Fjoh_1290, glutaryl-CoA dehydrogenase (ETF) in Flavobacterium johnsoniae

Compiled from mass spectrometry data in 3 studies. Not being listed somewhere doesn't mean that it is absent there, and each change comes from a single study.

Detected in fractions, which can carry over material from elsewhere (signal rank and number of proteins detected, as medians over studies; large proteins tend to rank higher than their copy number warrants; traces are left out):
- cultured cells, soluble fraction | no. 140 of 2400 (1 study)
- cultured cells, membranes | no. 200 of 1700 (2 studies, 62 to 330)
- cultured cells, outer membrane | no. 250 of 1800 (1 study)
- cultured cells, culture medium | no. 320 of 1200 (1 study)